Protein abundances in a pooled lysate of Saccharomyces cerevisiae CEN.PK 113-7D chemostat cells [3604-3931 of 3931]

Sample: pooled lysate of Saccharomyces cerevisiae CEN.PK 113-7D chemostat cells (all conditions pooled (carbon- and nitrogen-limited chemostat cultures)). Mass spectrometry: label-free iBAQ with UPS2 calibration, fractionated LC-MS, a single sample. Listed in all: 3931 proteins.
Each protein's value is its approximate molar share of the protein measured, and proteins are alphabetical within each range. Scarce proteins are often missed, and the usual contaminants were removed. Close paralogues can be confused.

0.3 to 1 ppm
- AAD14
- AFI1
- AIR1
- AKR2
- ALK1
- ALY1
- AMN1
- APP1
- AQY3
- ARP1
- ARP10
- ATC1
- ATF2
- ATG2
- ATG26
- AVO2
- BNR1
- BOR1
- BUD14
- CCC2
- CCW14
- CLA4
- CMR1
- COS5
- CSS1
- DBR1
- DCC1
- DOG1
- EEB1
- EMP46
- ESS1
- EXO5
- FAB1
- FEN2
- GEP3
- GLO1
- GLO4
- HAA1
- HOF1
- HOT1
- HRD1
- HRQ1
- HST2
- HSU1
- HSV2
- HTD2
- IQG1
- IRA2
- IRE1
- JNM1
- KAR3
- KIN3
- KIP2
- KSP1
- LCB5
- MCD1
- MDM34
- MEC1
- MFM1
- MGL2
- MRE11
- MRL1
- MUS81
- NDD1
- NRG1
- NSE4
- NTG2
- NUP100
- NUP60
- ORC2
- PAC1
- PAC11
- PAC2
- PDS1
- PET127
- PET494
- PEX22
- PKH2
- PRP16
- PRP2
- PRP3
- PSD2
- PSK2
- PXA1
- RAD16
- RAD17
- RAD4
- RAD55
- RAD61
- RAD9
- RGA2
- RIM15
- RMD1
- RML2
- ROG1
- RPH1
- RTT102
- SAF1
- SAK1
- SAS3
- SAS4
- SDT1
- SIP1
- SIR4
- SIS2
- SLI1
- SLN1
- SNT1
- SNX41
- SPP41
- SSH4
- STE11
- SUR1
- TAF3
- TEC1
- TOP3
- TOS7
- TRE2
- TRM11
- TRS23
- UFO1
- VHS3
- VIK1
- VNX1
- VPS3
- VPS70
- WSC3
- YBL086C
- YDL199C
- YDR222W
- YGR067C
- YKU80
- YLR118C
- YLR278C
- YML020W
- YMR253C
- YMR262W
- YOR296W
- YPR022C
- YPR089W
- YSP2

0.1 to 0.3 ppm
- AHC2
- AIM25
- AIM46
- AQR1
- ARO80
- ATG19
- ATH1
- AXL2
- BAP3
- BBP1
- BCK1
- BDH2
- BOI1
- BRE4
- BST1
- BUL2
- CAF130
- CDC15
- CDC27
- CEF1
- CHL1
- CLB2
- CLB5
- CPR4
- CUE2
- CYK3
- DAL80
- DDC1
- DGR2
- DOS2
- ECM21
- ECM5
- ELG1
- EMP65
- EPL1
- ERT1
- ESC8
- ESL1
- EUC1
- FAR1
- FLP1
- FRE8
- FRT1
- GDT1
- GLE2
- GMC1
- GPI1
- HAP1
- HEL1
- HO
- HOS4
- IRC3
- JEM1
- KIN2
- KIP1
- KNS1
- KRE29
- LAM1
- LDB19
- LIF1
- LIN1
- MAL31
- MAL33
- MCM10
- MDM10
- MDM30
- MEC3
- MET31
- MET4
- MFG1
- MGS1
- MKS1
- MMR1
- MNT2
- MNT4
- MRC1
- MSD1
- MTC5
- MTR2
- MUP3
- NAM8
- NNK1
- OAR1
- OCH1
- ORC3
- PDR11
- PDR3
- PEX19
- PIN2
- POR2
- PPR1
- PUS9
- PXA2
- RAD2
- RDR1
- RME1
- RNH1
- ROD1
- RQT4
- RRG7
- SAC3
- SAD1
- SAP4
- SBE2
- SEC9
- SEN54
- SET1
- SFI1
- SIZ1
- SPO7
- SPT14
- SPT20
- SSN2
- STB4
- SUM1
- SUV3
- SWI4
- TAT2
- TBS1
- TDA11
- TEL1
- TEM1
- TOF2
- TRS65
- UBP13
- UBP8
- ULP2
- USA1
- UTP14
- VHS1
- VPS8
- YAP1
- YDL177C
- YDR239C
- YEL025C
- YFR016C
- YIR035C
- YJL132W
- YJR039W
- YLF2
- YLR352W
- YOL036W
- YPR196W
- YRR1
- ZDS1

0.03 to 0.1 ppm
- APN2
- ARG81
- ATF1
- ATG13
- BSC6
- COS111
- DNA2
- EAF5
- ENV11
- FAP1
- FRK1
- KAR9
- LAM4
- MRPL49
- MRS2
- MRX4
- MTR3
- PTK1
- RDS2
- REV1
- RIM13
- RSA1
- RSF2
- RTS2
- SND1
- SQT1
- SYT1
- UBC6
- UBP9
- UCC1
- XRS2
- YJL016W
- YPR003C
- YRM1

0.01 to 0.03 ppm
- DNL4
- GAL4
- OAF3
- SGS1
- SNT2
- SPO71
- UBR2
- YOL075C